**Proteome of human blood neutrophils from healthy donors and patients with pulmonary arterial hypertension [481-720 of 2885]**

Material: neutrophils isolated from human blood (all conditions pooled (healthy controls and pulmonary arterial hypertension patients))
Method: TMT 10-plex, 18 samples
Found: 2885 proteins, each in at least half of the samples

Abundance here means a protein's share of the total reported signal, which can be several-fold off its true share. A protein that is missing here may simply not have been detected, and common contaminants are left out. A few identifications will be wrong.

gene,accession,protein,amount (%)
HADHB,P55084,"Trifunctional enzyme subunit beta, mitochondrial",0.045
PRKDC,P78527,DNA-dependent protein kinase catalytic subunit,0.045
HEXA,H3BP20,Beta-hexosaminidase subunit alpha,0.045
APEH,C9JIF9,Acylamino-acid-releasing enzyme,0.045
SYK,P43405,Tyrosine-protein kinase SYK,0.045
ERO1A,Q96HE7,ERO1-like protein alpha,0.045
MAPRE1,Q15691,Microtubule-associated protein RP/EB family member 1,0.045
ATIC,P31939,Bifunctional purine biosynthesis protein ATIC,0.045
PLCG2,P16885,"1-phosphatidylinositol 4,5-bisphosphate phosphodiesterase gamma-2",0.045
PAICS,P22234,Bifunctional phosphoribosylaminoimidazole carboxylase/phosphoribosylaminoimidazole succinocarboxamide synthetase,0.045
PRAM1,Q96QH2,PML-RARA-regulated adapter molecule 1,0.044
PRDX1,Q06830,Peroxiredoxin-1,0.044
SVIL,O95425,Supervillin,0.044
WARS1,P23381,"Tryptophan--tRNA ligase, cytoplasmic",0.044
EEF1D,E9PRY8,Elongation factor 1-delta,0.044
RPS19,P39019,Small ribosomal subunit protein eS19,0.044
CPNE2,Q96FN4,Copine-2,0.044
PPP2R1A,P30153,Serine/threonine-protein phosphatase 2A 65 kDa regulatory subunit A alpha isoform,0.044
GPX4,P36969,Phospholipid hydroperoxide glutathione peroxidase GPX4,0.044
PARP4,Q9UKK3,Protein mono-ADP-ribosyltransferase PARP4,0.043
HNRNPD,Q14103,Heterogeneous nuclear ribonucleoprotein D0,0.043
EIF4A3,P38919,Eukaryotic initiation factor 4A-III,0.043
NPC2,G3V3D1,Epididymal secretory protein E1,0.043
HCK,J3KPD6,Tyrosine-protein kinase HCK,0.043
HSD17B4,P51659,Peroxisomal multifunctional enzyme type 2,0.043
ATP11B,Q9Y2G3,Phospholipid-transporting ATPase IF,0.043
RAB31,Q13636,Ras-related protein Rab-31,0.043
BROX,Q5VW32,BRO1 domain-containing protein BROX,0.043
RAB27A,P51159,Ras-related protein Rab-27A,0.043
C3,P01024,Complement C3,0.043
PSMB10,P40306,Proteasome subunit beta type-10,0.043
SIPA1,Q96FS4,Signal-induced proliferation-associated protein 1,0.043
BICD2,Q8TD16,Protein bicaudal D homolog 2,0.043
PPP1R12A,O14974,Protein phosphatase 1 regulatory subunit 12A,0.043
HLA-A,P04439,"HLA class I histocompatibility antigen, A alpha chain",0.043
CCT3,P49368,T-complex protein 1 subunit gamma,0.043
CD63,P08962,CD63 antigen,0.042
MYDGF,Q969H8,Myeloid-derived growth factor,0.042
XPNPEP1,Q9NQW7,Xaa-Pro aminopeptidase 1,0.042
TCN1,P20061,Transcobalamin-1,0.042
ALDH16A1,Q8IZ83,Aldehyde dehydrogenase family 16 member A1,0.042
RCSD1,Q6JBY9,CapZ-interacting protein,0.042
TMEM43,Q9BTV4,Transmembrane protein 43,0.042
SMARCA5,O60264,SWI/SNF-related matrix-associated actin-dependent regulator of chromatin subfamily A member 5,0.042
SNX5,Q9Y5X3,Sorting nexin-5,0.042
PIK3CD,O00329,"Phosphatidylinositol 4,5-bisphosphate 3-kinase catalytic subunit delta isoform",0.042
H2BC17,P23527,Histone H2B type 1-O,0.041
ESYT2,A0FGR8,Extended synaptotagmin-2,0.041
ATL3,Q6DD88,Atlastin-3,0.041
BPNT1,O95861,"3'(2'),5'-bisphosphate nucleotidase 1",0.041
EEF1G,P26641,Elongation factor 1-gamma,0.041
RTRAF,Q9Y224,"RNA transcription, translation and transport factor protein",0.041
PSMC2,P35998,26S proteasome regulatory subunit 7,0.041
OTUB1,J3KR44,Ubiquitin thioesterase OTUB1,0.041
ATP6V1B2,P21281,"V-type proton ATPase subunit B, brain isoform",0.041
COPS2,P61201,COP9 signalosome complex subunit 2,0.041
CTBS,Q01459,Di-N-acetylchitobiase,0.041
ALPL,P05186,"Alkaline phosphatase, tissue-nonspecific isozyme",0.041
SLC2A3,P11169,"Solute carrier family 2, facilitated glucose transporter member 3",0.041
RAB5C,P51148,Ras-related protein Rab-5C,0.041
FKBP1A,P62942,Peptidyl-prolyl cis-trans isomerase FKBP1A,0.041
HNRNPC,P07910,Heterogeneous nuclear ribonucleoproteins C1/C2,0.041
NAP1L4,Q99733,Nucleosome assembly protein 1-like 4,0.041
PSMA4,P25789,Proteasome subunit alpha type-4,0.041
GNAQ,P50148,Guanine nucleotide-binding protein G(q) subunit alpha,0.04
ALDH9A1,P49189,4-trimethylaminobutyraldehyde dehydrogenase,0.04
NSFL1C,J3QK90,NSFL1 cofactor p47,0.04
SERPINB8,P50452,Serpin B8,0.04
GRK6,P43250,G protein-coupled receptor kinase 6,0.04
PLD1,Q13393,Phospholipase D1,0.04
GSPT1,P15170,Eukaryotic peptide chain release factor GTP-binding subunit ERF3A,0.04
GUSB,P08236,Beta-glucuronidase,0.04
HNRNPR,O43390,Heterogeneous nuclear ribonucleoprotein R,0.04
EPHX1,P07099,Epoxide hydrolase 1,0.04
DDX39B,F8VQ10,Spliceosome RNA helicase DDX39B,0.04
CBX3,Q13185,Chromobox protein homolog 3,0.04
DNAJA2,O60884,DnaJ homolog subfamily A member 2,0.04
CTSD,P07339,Cathepsin D,0.04
CYRIB,Q9NUQ9,CYFIP-related Rac1 interactor B,0.04
DBNL,Q9UJU6,Drebrin-like protein,0.039
PSMB3,P49720,Proteasome subunit beta type-3,0.039
ELOB,Q15370,Elongin-B,0.039
ACAP1,Q15027,"Arf-GAP with coiled-coil, ANK repeat and PH domain-containing protein 1",0.039
OSBPL8,Q9BZF1,Oxysterol-binding protein-related protein 8,0.039
GMDS,O60547,"GDP-mannose 4,6 dehydratase",0.039
HNRNPH1,G8JLB6,Heterogeneous nuclear ribonucleoprotein H,0.039
NIBAN1,Q9BZQ8,Protein Niban 1,0.039
ACAA2,P42765,"3-ketoacyl-CoA thiolase, mitochondrial",0.039
ECH1,Q13011,"Delta(3,5)-Delta(2,4)-dienoyl-CoA isomerase, mitochondrial",0.039
STAT3,P40763,Signal transducer and activator of transcription 3,0.039
CZIB,Q9NWV4,CXXC motif containing zinc binding protein,0.039
VAPA,Q9P0L0,Vesicle-associated membrane protein-associated protein A,0.038
NHLRC2,Q8NBF2,NHL repeat-containing protein 2,0.038
EIF4A1,P60842,Eukaryotic initiation factor 4A-I,0.038
CTSS,P25774,Cathepsin S,0.038
USP5,P45974,Ubiquitin carboxyl-terminal hydrolase 5,0.038
CTSA,P10619,Lysosomal protective protein,0.038
RPA1,P27694,Replication protein A 70 kDa DNA-binding subunit,0.038
NFKB1,P19838,Nuclear factor NF-kappa-B p105 subunit,0.038
CARS1,P49589,"Cysteine--tRNA ligase, cytoplasmic",0.038
THOP1,P52888,Thimet oligopeptidase,0.038
STX11,O75558,Syntaxin-11,0.038
GRIPAP1,Q4V328,GRIP1-associated protein 1,0.038
RHOA,P61586,Transforming protein RhoA,0.038
IL16,Q14005,Pro-interleukin-16,0.038
GYG1,P46976,Glycogenin-1,0.038
IDE,P14735,Insulin-degrading enzyme,0.038
GNA13,Q14344,Guanine nucleotide-binding protein subunit alpha-13,0.037
TRIM25,Q14258,E3 ubiquitin/ISG15 ligase TRIM25,0.037
FN3KRP,Q9HA64,Ketosamine-3-kinase,0.037
RO60,P10155,RNA-binding protein RO60,0.037
PIK3R1,P27986,Phosphatidylinositol 3-kinase regulatory subunit alpha,0.037
QARS1,P47897,Glutamine--tRNA ligase,0.037
GGCT,O75223,Gamma-glutamylcyclotransferase,0.037
TCP1,P17987,T-complex protein 1 subunit alpha,0.037
LNPK,Q9C0E8,Endoplasmic reticulum junction formation protein lunapark,0.037
ARL8A,Q96BM9,ADP-ribosylation factor-like protein 8A,0.037
APPL1,Q9UKG1,DCC-interacting protein 13-alpha,0.037
FBP1,P09467,"Fructose-1,6-bisphosphatase 1",0.037
PRKAR2A,P13861,cAMP-dependent protein kinase type II-alpha regulatory subunit,0.037
NAPA,P54920,Alpha-soluble NSF attachment protein,0.037
COPB1,P53618,Coatomer subunit beta,0.037
TMX1,Q9H3N1,Thioredoxin-related transmembrane protein 1,0.037
FASN,P49327,Fatty acid synthase,0.037
PSMB1,P20618,Proteasome subunit beta type-1,0.037
PSMC3,P17980,26S proteasome regulatory subunit 6A,0.037
TMED10,P49755,Transmembrane emp24 domain-containing protein 10,0.037
DOCK11,A6NIW2,Dedicator of cytokinesis protein 11,0.037
MOGS,Q13724,Mannosyl-oligosaccharide glucosidase,0.037
USO1,O60763,General vesicular transport factor p115,0.037
TMSB4X,P62328,Thymosin beta-4,0.037
RP2,O75695,Protein XRP2,0.036
PSMA6,G3V5Z7,Proteasome subunit alpha type,0.036
ATG7,O95352,Ubiquitin-like modifier-activating enzyme ATG7,0.036
FKBP3,Q00688,Peptidyl-prolyl cis-trans isomerase FKBP3,0.036
ANXA2,P07355,Annexin A2,0.036
GRHPR,Q9UBQ7,Glyoxylate reductase/hydroxypyruvate reductase,0.036
SUB1,P53999,Activated RNA polymerase II transcriptional coactivator p15,0.036
PCYOX1,Q9UHG3,Prenylcysteine oxidase 1,0.036
HSD17B10,Q99714,3-hydroxyacyl-CoA dehydrogenase type-2,0.036
ARHGAP4,P98171,Rho GTPase-activating protein 4,0.036
ARHGAP25,P42331,Rho GTPase-activating protein 25,0.036
TMED2,Q15363,Transmembrane emp24 domain-containing protein 2,0.036
TLE3,H0YL70,Transducin-like enhancer protein 3,0.036
STRAP,Q9Y3F4,Serine-threonine kinase receptor-associated protein,0.036
SH3BGRL3,Q9H299,SH3 domain-binding glutamic acid-rich-like protein 3,0.036
EIF3I,Q13347,Eukaryotic translation initiation factor 3 subunit I,0.036
RUVBL1,Q9Y265,RuvB-like 1,0.036
NQO2,P16083,Ribosyldihydronicotinamide dehydrogenase [quinone],0.036
STXBP2,Q15833,Syntaxin-binding protein 2,0.036
APAF1,O14727,Apoptotic protease-activating factor 1,0.036
CAD,P27708,Multifunctional protein CAD,0.036
GDI1,P31150,Rab GDP dissociation inhibitor alpha,0.036
RPN2,P04844,Dolichyl-diphosphooligosaccharide--protein glycosyltransferase subunit 2,0.036
RDX,P35241,Radixin,0.035
HIP1,O00291,Huntingtin-interacting protein 1,0.035
CCT4,P50991,T-complex protein 1 subunit delta,0.035
BUB3,O43684,Mitotic checkpoint protein BUB3,0.035
HK1,E7ENR4,Hexokinase-1,0.035
CCAR2,Q8N163,Cell cycle and apoptosis regulator protein 2,0.035
RPS3A,P61247,Small ribosomal subunit protein eS1,0.035
RANBP2,P49792,E3 SUMO-protein ligase RanBP2,0.035
ACO2,A2A274,"Aconitate hydratase, mitochondrial",0.035
RALY,Q9UKM9,RNA-binding protein Raly,0.035
STX3,Q13277,Syntaxin-3,0.035
KHDRBS1,Q07666,"KH domain-containing, RNA-binding, signal transduction-associated protein 1",0.035
SEPTIN2,Q15019,Septin-2,0.035
NUCB2,P80303,Nucleobindin-2,0.034
HOOK3,Q86VS8,Protein Hook homolog 3,0.034
PSMD13,Q9UNM6,26S proteasome non-ATPase regulatory subunit 13,0.034
CORO7,P57737,Coronin-7,0.034
DDX17,Q92841,Probable ATP-dependent RNA helicase DDX17,0.034
PSMD3,O43242,26S proteasome non-ATPase regulatory subunit 3,0.034
ADA2,Q9NZK5,Adenosine deaminase 2,0.034
MAP2K1,Q02750,Dual specificity mitogen-activated protein kinase kinase 1,0.034
ADH5,P11766,Alcohol dehydrogenase class-3,0.034
MICAL1,Q8TDZ2,[F-actin]-monooxygenase MICAL1,0.034
TAGLN2,P37802,Transgelin-2,0.034
MPST,P25325,3-mercaptopyruvate sulfurtransferase,0.034
RNH1,P13489,Ribonuclease inhibitor,0.034
PSMB4,P28070,Proteasome subunit beta type-4,0.034
RTN4,Q9NQC3,Reticulon-4,0.034
SUN2,Q9UH99,SUN domain-containing protein 2,0.034
PRCP,P42785,Lysosomal Pro-X carboxypeptidase,0.034
PYGB,P11216,"Glycogen phosphorylase, brain form",0.034
GNPDA1,D6RFF8,Glucosamine-6-phosphate isomerase 1,0.034
UTRN,P46939,Utrophin,0.034
ITGAL,P20701,Integrin alpha-L,0.034
RRAGC,Q9HB90,Ras-related GTP-binding protein C,0.034
PHPT1,Q9NRX4,14 kDa phosphohistidine phosphatase,0.034
ALDH4A1,P30038,"Delta-1-pyrroline-5-carboxylate dehydrogenase, mitochondrial",0.034
DCXR,Q7Z4W1,L-xylulose reductase,0.033
CCT5,P48643,T-complex protein 1 subunit epsilon,0.033
AMPD2,Q01433,AMP deaminase 2,0.033
B2M,F5H6I0,Beta-2-microglobulin form pI 5.3,0.033
PITRM1,Q5JRX3,"Presequence protease, mitochondrial",0.033
PSMC5,P62195,26S proteasome regulatory subunit 8,0.033
MAGOHB,Q96A72,Protein mago nashi homolog 2,0.033
UBA7,P41226,Ubiquitin-like modifier-activating enzyme 7,0.033
EIF2S3,P41091,Eukaryotic translation initiation factor 2 subunit 3,0.033
DIABLO,Q9NR28,Diablo IAP-binding mitochondrial protein,0.033
ARMT1,Q9H993,Damage-control phosphatase ARMT1,0.033
OLR1,P78380,Oxidized low-density lipoprotein receptor 1,0.033
COPG1,Q9Y678,Coatomer subunit gamma-1,0.033
CARD8,Q9Y2G2,Caspase recruitment domain-containing protein 8,0.033
HEBP1,Q9NRV9,Heme-binding protein 1,0.032
EML4,Q9HC35,Echinoderm microtubule-associated protein-like 4,0.032
RAB6A,P20340,Ras-related protein Rab-6A,0.032
OSTF1,Q92882,Osteoclast-stimulating factor 1,0.032
GOT2,P00505,"Aspartate aminotransferase, mitochondrial",0.032
TOP1,P11387,DNA topoisomerase 1,0.032
SNX2,O60749,Sorting nexin-2,0.032
DBI,P07108,Acyl-CoA-binding protein,0.032
ARHGEF1,M0QZR4,Rho guanine nucleotide exchange factor 1,0.032
ESYT1,Q9BSJ8,Extended synaptotagmin-1,0.032
EIF3L,B0QY89,Eukaryotic translation initiation factor 3 subunit L,0.032
CELF2,E9PC62,CUGBP Elav-like family member 2,0.032
TOR1AIP1,J3KN66,Torsin-1A-interacting protein 1,0.032
CAST,P20810,Calpastatin,0.032
FGR,P09769,Tyrosine-protein kinase Fgr,0.032
NEK9,Q8TD19,Serine/threonine-protein kinase Nek9,0.032
GNAS,Q5JWF2,Guanine nucleotide-binding protein G(s) subunit alpha isoforms XLas,0.032
ARPC3,O15145,Actin-related protein 2/3 complex subunit 3,0.032
BMX,P51813,Cytoplasmic tyrosine-protein kinase BMX,0.032
ILF2,Q12905,Interleukin enhancer-binding factor 2,0.032
SET,Q01105,Protein SET,0.032
RPL10A,P62906,Large ribosomal subunit protein uL1,0.032
ADGRE5,P48960,Adhesion G protein-coupled receptor E5,0.032
PPP1R7,Q15435,Protein phosphatase 1 regulatory subunit 7,0.032
IMPDH1,P20839,Inosine-5'-monophosphate dehydrogenase 1,0.032
PLXNC1,O60486,Plexin-C1,0.032
GBP2,P32456,Guanylate-binding protein 2,0.032
PAPSS1,O43252,Bifunctional 3'-phosphoadenosine 5'-phosphosulfate synthase 1,0.032
PRKAR1A,P10644,cAMP-dependent protein kinase type I-alpha regulatory subunit,0.031
NUP214,P35658,Nuclear pore complex protein Nup214,0.031
SH3BP1,Q9Y3L3,SH3 domain-binding protein 1,0.031
ACO1,P21399,Cytoplasmic aconitate hydratase,0.031
PPCS,Q9HAB8,Phosphopantothenate--cysteine ligase,0.031
MAPKAPK2,P49137,MAP kinase-activated protein kinase 2,0.031
THRAP3,Q9Y2W1,Thyroid hormone receptor-associated protein 3,0.031